# SH3GL1 SH3 domain containing GRB2 like 1, endophilin A2, Chlorocebus sabaeus

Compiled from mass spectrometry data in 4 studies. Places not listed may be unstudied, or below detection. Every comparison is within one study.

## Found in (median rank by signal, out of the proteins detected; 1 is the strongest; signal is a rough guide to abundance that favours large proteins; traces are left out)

- Vero E6 cells; no. 1200 of 5100 (2 studies, 1100 to 1300)
- COS-7 cells; no. 1600 of 7900 (1 study)
- Vero E6 cells (Chlorocebus sabaeus with Severe acute respiratory syndrome coronavirus 2); no. 1200 of 4400 (3 studies, 1100 to 1700)